== Bos taurus Pleckstrin homology like domain family B member 2 (PHLDB2) ==

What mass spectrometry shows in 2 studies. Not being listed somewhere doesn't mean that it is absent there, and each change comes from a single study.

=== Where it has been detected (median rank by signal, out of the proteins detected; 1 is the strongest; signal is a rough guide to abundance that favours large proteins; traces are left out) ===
MDBK cells [rank 1600 of 3100 (1 study)]
MDBK cells (Bos taurus with Caprine alphaherpesvirus 1) [rank 1700 of 3100 (1 study)]
kidney [rank 2800 of 5200 (1 study)]